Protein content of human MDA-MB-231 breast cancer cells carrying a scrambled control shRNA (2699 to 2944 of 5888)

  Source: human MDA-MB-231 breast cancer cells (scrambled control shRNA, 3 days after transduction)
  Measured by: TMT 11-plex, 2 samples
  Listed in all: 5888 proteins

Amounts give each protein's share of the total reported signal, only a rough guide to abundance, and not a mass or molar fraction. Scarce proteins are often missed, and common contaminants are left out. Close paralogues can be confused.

  CTPS2, CTP synthase 2	69 ppm
  HCCS, Holocytochrome c-type synthase	69 ppm
  ACOX1, Peroxisomal acyl-coenzyme A oxidase 1	69 ppm
  DSN1, Kinetochore-associated protein DSN1 homolog	69 ppm
  RHOC, Rho-related GTP-binding protein RhoC	69 ppm
  INPP1, Inositol polyphosphate 1-phosphatase	69 ppm
  STK39, STE20/SPS1-related proline-alanine-rich protein kinase	69 ppm
  BID, BH3-interacting domain death agonist	69 ppm
  DYSF, Dysferlin	69 ppm
  SUGP1, SURP and G-patch domain-containing protein 1	68 ppm
  PPP1R14B, Protein phosphatase 1 regulatory subunit 14B	68 ppm
  TECR, Very-long-chain enoyl-CoA reductase	68 ppm
  PDCD10, Programmed cell death protein 10	68 ppm
  AP3M1, AP-3 complex subunit mu-1	68 ppm
  P3H1, Prolyl 3-hydroxylase 1	68 ppm
  LRBA, Lipopolysaccharide-responsive and beige-like anchor protein	68 ppm
  BRD4, Bromodomain-containing protein 4	68 ppm
  TRAFD1, TRAF-type zinc finger domain-containing protein 1	68 ppm
  ATAD3B, ATPase family AAA domain-containing protein 3B	68 ppm
  ATM, Serine-protein kinase ATM	68 ppm
  QTRT1, Queuine tRNA-ribosyltransferase catalytic subunit 1	68 ppm
  LRSAM1, E3 ubiquitin-protein ligase LRSAM1	68 ppm
  RUNX1, Runt-related transcription factor 1	68 ppm
  MDC1, Mediator of DNA damage checkpoint protein 1	68 ppm
  RRP36, Ribosomal RNA processing protein 36 homolog	68 ppm
  CDR2L, Cerebellar degeneration-related protein 2-like	68 ppm
  SEC24B, Protein transport protein Sec24B	68 ppm
  CCNE1, G1/S-specific cyclin-E1	67 ppm
  TMEM94, Transmembrane protein 94	67 ppm
  GPATCH11, G patch domain-containing protein 11	67 ppm
  SNRPC, U1 small nuclear ribonucleoprotein C	67 ppm
  MBOAT7, Membrane-bound acylglycerophosphatidylinositol O-acyltransferase MBOAT7	67 ppm
  EXOSC2, Exosome complex component RRP4	67 ppm
  FAM107B, Protein FAM107B	67 ppm
  TUBB2A, Tubulin beta-2A chain	67 ppm
  STT3B, Dolichyl-diphosphooligosaccharide--protein glycosyltransferase subunit STT3B	67 ppm
  VPS11, Vacuolar protein sorting-associated protein 11 homolog	67 ppm
  HERC4, Probable E3 ubiquitin-protein ligase HERC4	67 ppm
  WDR75, WD repeat-containing protein 75	67 ppm
  CDC40, Pre-mRNA-processing factor 17	67 ppm
  CDC42EP4, Cdc42 effector protein 4	67 ppm
  AIDA, Axin interactor, dorsalization-associated protein	67 ppm
  SAFB2, Scaffold attachment factor B2	67 ppm
  CHRAC1, Chromatin accessibility complex protein 1	67 ppm
  HEXA, Beta-hexosaminidase subunit alpha	67 ppm
  IPO4, Importin-4	67 ppm
  NDUFB4, NADH dehydrogenase [ubiquinone] 1 beta subcomplex subunit 4	67 ppm
  APBB2, Amyloid beta precursor protein binding family B member 2	67 ppm
  MACROD1, ADP-ribose glycohydrolase MACROD1	67 ppm
  COA4, Cytochrome c oxidase assembly factor 4 homolog, mitochondrial	66 ppm
  ADAM10, Disintegrin and metalloproteinase domain-containing protein 10	66 ppm
  RPS6KA4, Ribosomal protein S6 kinase alpha-4	66 ppm
  B4GALT1, Beta-1,4-galactosyltransferase 1	66 ppm
  ATP2C1, Calcium-transporting ATPase type 2C member 1	66 ppm
  CIAO2B, Cytosolic iron-sulfur assembly component 2B	66 ppm
  PACS1, Phosphofurin acidic cluster sorting protein 1	66 ppm
  DNAJC19, Mitochondrial import inner membrane translocase subunit TIM14	66 ppm
  RPL7L1, Ribosomal protein uL30-like	66 ppm
  MLKL, Mixed lineage kinase domain-like protein	66 ppm
  MRPL21, Large ribosomal subunit protein bL21m	66 ppm
  TOM1L2, TOM1-like protein 2	66 ppm
  LCMT1, Leucine carboxyl methyltransferase 1	66 ppm
  IRF2BP1, Interferon regulatory factor 2-binding protein 1	66 ppm
  ZFYVE19, Abscission/NoCut checkpoint regulator	66 ppm
  RNF114, E3 ubiquitin-protein ligase RNF114	66 ppm
  VPS4A, Vacuolar protein sorting-associated protein 4A	66 ppm
  NTPCR, Cancer-related nucleoside-triphosphatase	66 ppm
  APAF1, Apoptotic protease-activating factor 1	65 ppm
  MECR, Enoyl-[acyl-carrier-protein] reductase, mitochondrial	65 ppm
  TXNIP, Thioredoxin-interacting protein	65 ppm
  OSBPL9, Oxysterol-binding protein-related protein 9	65 ppm
  TIMM8B, Mitochondrial import inner membrane translocase subunit Tim8 B	65 ppm
  RPP30, Ribonuclease P protein subunit p30	65 ppm
  CHAF1B, Chromatin assembly factor 1 subunit B	65 ppm
  CDK11B, Cyclin-dependent kinase 11B	65 ppm
  ATP6V1H, V-type proton ATPase subunit H	65 ppm
  TRIM56, E3 ubiquitin-protein ligase TRIM56	65 ppm
  DBR1, Lariat debranching enzyme	65 ppm
  CGGBP1, CGG triplet repeat-binding protein 1	65 ppm
  AP1G2, AP-1 complex subunit gamma-like 2	65 ppm
  NIF3L1, NIF3-like protein 1	65 ppm
  CST3, Cystatin-C	65 ppm
  DNAJB12, DnaJ homolog subfamily B member 12	65 ppm
  ACOT8, Acyl-coenzyme A thioesterase 8	65 ppm
  URI1, Unconventional prefoldin RPB5 interactor 1	65 ppm
  PALS2, Protein PALS2	65 ppm
  GPAT3, Glycerol-3-phosphate acyltransferase 3	65 ppm
  ATRX, Transcriptional regulator ATRX	65 ppm
  DNPEP, Aspartyl aminopeptidase	65 ppm
  RRP12, RRP12-like protein	64 ppm
  PEX14, Peroxisomal membrane protein PEX14	64 ppm
  ALKBH5, RNA demethylase ALKBH5	64 ppm
  PARVA, Alpha-parvin	64 ppm
  TGFBI, Transforming growth factor-beta-induced protein ig-h3	64 ppm
  ABHD14B, Putative protein-lysine deacylase ABHD14B	64 ppm
  ANKZF1, tRNA endonuclease ANKZF1	64 ppm
  H2AC21, Histone H2A type 2-B	64 ppm
  DHX38, Pre-mRNA-splicing factor ATP-dependent RNA helicase PRP16	64 ppm
  UCK2, Uridine-cytidine kinase 2	64 ppm
  GNAI3, Guanine nucleotide-binding protein G(i) subunit alpha-3	64 ppm
  COG1, Conserved oligomeric Golgi complex subunit 1	64 ppm
  C11orf54, Ester hydrolase C11orf54	64 ppm
  CEBPZ, CCAAT/enhancer-binding protein zeta	64 ppm
  TBC1D23, TBC1 domain family member 23	64 ppm
  FAF2, FAS-associated factor 2	64 ppm
  FBP1, Fructose-1,6-bisphosphatase 1	64 ppm
  MAP3K20, Mitogen-activated protein kinase kinase kinase 20	64 ppm
  PPIC, Peptidyl-prolyl cis-trans isomerase C	64 ppm
  BROX, BRO1 domain-containing protein BROX	64 ppm
  H2BC3, Histone H2B type 1-B	64 ppm
  EPS8, Epidermal growth factor receptor kinase substrate 8	64 ppm
  NT5DC1, 5'-nucleotidase domain-containing protein 1	63 ppm
  MTA3, Metastasis-associated protein MTA3	63 ppm
  ASL, Argininosuccinate lyase	63 ppm
  MPHOSPH6, M-phase phosphoprotein 6	63 ppm
  ZC3H7A, Zinc finger CCCH domain-containing protein 7A	63 ppm
  KANK2, KN motif and ankyrin repeat domain-containing protein 2	63 ppm
  FRG1, Protein FRG1	63 ppm
  PTPN2, Tyrosine-protein phosphatase non-receptor type 2	63 ppm
  TIMP2, Metalloproteinase inhibitor 2	63 ppm
  AKAP17A, A-kinase anchor protein 17A	63 ppm
  GTF2A2, Transcription initiation factor IIA subunit 2	63 ppm
  CHD1, Chromodomain-helicase-DNA-binding protein 1	63 ppm
  WDR33, pre-mRNA 3' end processing protein WDR33	63 ppm
  ZNF845, Zinc finger protein 845	63 ppm
  STARD13, StAR-related lipid transfer protein 13	63 ppm
  WNT7B, Protein Wnt-7b	63 ppm
  PWP2, Periodic tryptophan protein 2 homolog	63 ppm
  CLIC3, Chloride intracellular channel protein 3	63 ppm
  NDUFV3, NADH dehydrogenase [ubiquinone] flavoprotein 3, mitochondrial	62 ppm
  HAUS6, HAUS augmin-like complex subunit 6	62 ppm
  FAM162A, Protein FAM162A	62 ppm
  TDRKH, Tudor and KH domain-containing protein	62 ppm
  IFI35, Interferon-induced 35 kDa protein	62 ppm
  METTL14, N(6)-adenosine-methyltransferase non-catalytic subunit METTL14	62 ppm
  RPS19BP1, Active regulator of SIRT1	62 ppm
  SHROOM3, Protein Shroom3	62 ppm
  SYNM, Synemin	62 ppm
  TRIP13, Pachytene checkpoint protein 2 homolog	62 ppm
  FOXK2, Forkhead box protein K2	62 ppm
  KTI12, Protein KTI12 homolog	62 ppm
  GRWD1, Glutamate-rich WD repeat-containing protein 1	62 ppm
  DDT, D-dopachrome decarboxylase	62 ppm
  PCLAF, PCNA-associated factor	62 ppm
  ABT1, Activator of basal transcription 1	61 ppm
  WAPL, Wings apart-like protein homolog	61 ppm
  POTEE, POTE ankyrin domain family member E	61 ppm
  INPP4B, Inositol polyphosphate 4-phosphatase type II	61 ppm
  KYAT3, Kynurenine--oxoglutarate transaminase 3	61 ppm
  LSG1, Large subunit GTPase 1 homolog	61 ppm
  MICU1, Calcium uptake protein 1, mitochondrial	61 ppm
  PROSER2, Proline and serine-rich protein 2	61 ppm
  SNAP29, Synaptosomal-associated protein 29	61 ppm
  ACAP2, Arf-GAP with coiled-coil, ANK repeat and PH domain-containing protein 2	61 ppm
  SUPT4H1, Transcription elongation factor SPT4	61 ppm
  EIF2D, Eukaryotic translation initiation factor 2D	61 ppm
  RRP7A, Ribosomal RNA-processing protein 7 homolog A	61 ppm
  ASAH1, Acid ceramidase	61 ppm
  Q6ZSR9, Uncharacterized protein FLJ45252	61 ppm
  WDR70, WD repeat-containing protein 70	61 ppm
  SCLY, Selenocysteine lyase	61 ppm
  ARIH2, E3 ubiquitin-protein ligase ARIH2	61 ppm
  WDR48, WD repeat-containing protein 48	61 ppm
  DPY30, Protein dpy-30 homolog	61 ppm
  APC, Adenomatous polyposis coli protein	61 ppm
  GTPBP10, GTP-binding protein 10	61 ppm
  ADAM9, Disintegrin and metalloproteinase domain-containing protein 9	61 ppm
  DR1, Protein Dr1	61 ppm
  CASK, Peripheral plasma membrane protein CASK	61 ppm
  DHTKD1, 2-oxoadipate dehydrogenase complex component E1	61 ppm
  HOMER3, Homer protein homolog 3	61 ppm
  LRWD1, Leucine-rich repeat and WD repeat-containing protein 1	60 ppm
  MIX23, Protein MIX23	60 ppm
  SYNRG, Synergin gamma	60 ppm
  ITGB5, Integrin beta-5	60 ppm
  RTN4, Reticulon-4	60 ppm
  FHOD1, FH1/FH2 domain-containing protein 1	60 ppm
  ATP5MG, ATP synthase F(0) complex subunit g, mitochondrial	60 ppm
  NDUFS6, NADH dehydrogenase [ubiquinone] iron-sulfur protein 6, mitochondrial	60 ppm
  LIN7C, Protein lin-7 homolog C	60 ppm
  GMPPA, Mannose-1-phosphate guanylyltransferase regulatory subunit alpha	60 ppm
  MZT2B, Mitotic-spindle organizing protein 2B	60 ppm
  BDH2, Dehydrogenase/reductase SDR family member 6	60 ppm
  CCDC186, Coiled-coil domain-containing protein 186	60 ppm
  GSDMD, Gasdermin-D	60 ppm
  MIDEAS, Mitotic deacetylase-associated SANT domain protein	60 ppm
  STAU2, Double-stranded RNA-binding protein Staufen homolog 2	60 ppm
  SNX27, Sorting nexin-27	60 ppm
  CDYL, Chromodomain Y-like protein	60 ppm
  M6PR, Cation-dependent mannose-6-phosphate receptor	60 ppm
  PTRH2, Peptidyl-tRNA hydrolase 2, mitochondrial	60 ppm
  RCOR1, REST corepressor 1	60 ppm
  NMNAT1, Nicotinamide/nicotinic acid mononucleotide adenylyltransferase 1	60 ppm
  POLE3, DNA polymerase epsilon subunit 3	60 ppm
  HACL1, 2-hydroxyacyl-CoA lyase 1	60 ppm
  MRPL49, Large ribosomal subunit protein mL49	60 ppm
  CPD, Carboxypeptidase D	60 ppm
  TSN, Translin	60 ppm
  PTGR2, Prostaglandin reductase 2	60 ppm
  DDX55, ATP-dependent RNA helicase DDX55	59 ppm
  TRIP12, E3 ubiquitin-protein ligase TRIP12	59 ppm
  ATXN10, Ataxin-10	59 ppm
  PATL1, Protein PAT1 homolog 1	59 ppm
  XPO7, Exportin-7	59 ppm
  MTPAP, Poly(A) RNA polymerase, mitochondrial	59 ppm
  DDX10, Probable ATP-dependent RNA helicase DDX10	59 ppm
  MYL6B, Myosin light chain 6B	59 ppm
  RABGEF1, Rab5 GDP/GTP exchange factor	59 ppm
  RAVER1, Ribonucleoprotein PTB-binding 1	59 ppm
  RXRB, Retinoic acid receptor RXR-beta	59 ppm
  KIF22, Kinesin-like protein KIF22	59 ppm
  RBM42, RNA-binding protein 42	59 ppm
  ANKS1A, Ankyrin repeat and SAM domain-containing protein 1A	59 ppm
  SMARCB1, SWI/SNF-related matrix-associated actin-dependent regulator of chromatin subfamily B member 1	59 ppm
  CYP51A1, Lanosterol 14-alpha demethylase	59 ppm
  CDK5, Cyclin-dependent kinase 5	59 ppm
  MED17, Mediator of RNA polymerase II transcription subunit 17	59 ppm
  PUS7, Pseudouridylate synthase 7 homolog	59 ppm
  DNAJA3, DnaJ homolog subfamily A member 3, mitochondrial	59 ppm
  SLC27A4, Long-chain fatty acid transport protein 4	59 ppm
  MORC3, MORC family CW-type zinc finger protein 3	59 ppm
  RAB12, Ras-related protein Rab-12	59 ppm
  CARHSP1, Calcium-regulated heat-stable protein 1	59 ppm
  RAF1, RAF proto-oncogene serine/threonine-protein kinase	59 ppm
  RBBP4, Histone-binding protein RBBP4	59 ppm
  CAMSAP2, Calmodulin-regulated spectrin-associated protein 2	59 ppm
  HNF1A, Hepatocyte nuclear factor 1-alpha	59 ppm
  MBD3, Methyl-CpG-binding domain protein 3	59 ppm
  LLGL1, Lethal(2) giant larvae protein homolog 1	59 ppm
  ALDH5A1, Succinate-semialdehyde dehydrogenase, mitochondrial	59 ppm
  MYO5A, Unconventional myosin-Va	59 ppm
  SCYL2, SCY1-like protein 2	58 ppm
  YTHDF1, YTH domain-containing family protein 1	58 ppm
  LNPEP, Leucyl-cystinyl aminopeptidase	58 ppm
  MRPL43, Large ribosomal subunit protein mL43	58 ppm
  EPB41L1, Band 4.1-like protein 1	58 ppm
  RNASEH2A, Ribonuclease H2 subunit A	58 ppm
  C12orf57, Protein C10	58 ppm
  ATP5MK, ATP synthase F(0) complex subunit k, mitochondrial	58 ppm
  VAMP8, Vesicle-associated membrane protein 8	58 ppm
  ATF7IP, Activating transcription factor 7-interacting protein 1	58 ppm
  NUP85, Nuclear pore complex protein Nup85	58 ppm
  BAIAP2L1, BAR/IMD domain-containing adapter protein 2-like 1	58 ppm
  PIK3CA, Phosphatidylinositol 4,5-bisphosphate 3-kinase catalytic subunit alpha isoform	58 ppm
  UBE2C, Ubiquitin-conjugating enzyme E2 C	58 ppm
  DAB2, Disabled homolog 2	58 ppm